LOC100799344 – Malic enzyme in Glycine max

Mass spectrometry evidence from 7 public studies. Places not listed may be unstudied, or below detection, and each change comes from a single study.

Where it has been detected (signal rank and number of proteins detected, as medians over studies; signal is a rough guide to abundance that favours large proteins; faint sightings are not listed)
- root — #690 of 5500 (1 study)
- leaf — #730 of 1900 (3 studies, 490 to 900)
- alternative protein food — #1500 of 4300 (1 study)
- seed — #1400 of 3500 (1 study)
- radicle — #1400 of 3100 (1 study)